# lbp-2 (Fatty acid-binding protein homolog 2) in Caenorhabditis elegans

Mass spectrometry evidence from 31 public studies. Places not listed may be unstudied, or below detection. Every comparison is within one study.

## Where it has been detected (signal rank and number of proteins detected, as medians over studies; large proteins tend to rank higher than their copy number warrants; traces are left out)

• whole body — no. 220 of 4700 (9 studies, middle half 170 to 270)
• whole organism — no. 200 of 4100 (6 studies, 59 to 600)
• gonad — no. 190 of 2500 (1 study)
• intestine — no. 210 of 2100 (1 study)
• young adult — no. 380 of 4900 (3 studies, 230 to 780)
• germline — no. 140 of 720 (1 study)
• whole animal — no. 370 of 4700 (4 studies, 180 to 890)
• whole worm — no. 200 of 1400 (1 study)
• L4 larva — no. 400 of 3800 (2 studies, 310 to 500)
• adult worm — no. 310 of 2100 (1 study)
• dauer larva — no. 550 of 3100 (1 study)
• gravid adult — no. 580 of 3400 (1 study)
• larva — no. 810 of 3300 (1 study)

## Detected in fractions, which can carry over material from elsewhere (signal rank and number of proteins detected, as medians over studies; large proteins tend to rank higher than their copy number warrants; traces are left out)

• whole-animal lysate, soluble fraction — no. 100 of 4000 (1 study)
• L4 larva, mitochondria — no. 790 of 5900 (1 study)
• whole animal, polysomes — no. 580 of 2900 (1 study)
• whole animal, insoluble fraction — no. 750 of 3900 (1 study)

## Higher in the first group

• single whole adult Caenorhabditis elegans worms; adult day 10 vs adult day 1: 11x (n=10)
• single whole adult Caenorhabditis elegans worms; adult day 5 vs adult day 1: 8.8x (n=11)
• insoluble protein aggregates from Caenorhabditis elegans; day 6 vs day 0, wild type: 4.6x (n=3)
• whole adult C. elegans worms; day 5 vs day 1 of adulthood, wild type: 1.8x (n=4)
• whole adult C. elegans worms; day 15 vs day 1 of adulthood, wild type: 2.9x (n=4)
• whole adult Caenorhabditis elegans worms fed E. coli HT115; adult day 12 vs adult day 2, both control RNAi: 3.2x (n=5)

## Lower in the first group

• single whole aged Caenorhabditis elegans worms; mobility class C vs mobility class A: 5.3x (n=10)
• single whole aged Caenorhabditis elegans worms; mobility class C vs mobility class B: 5.1x (n=10)
• whole daf-2(e1370) mutant Caenorhabditis elegans larvae; L3 larvae (exiting dauer) vs dauer larvae: 1.8x (n=3)
• whole adult Caenorhabditis elegans worms fed E. coli HT115; ncl-1 RNAi vs control RNAi at adult day 12: 1.7x (n=5)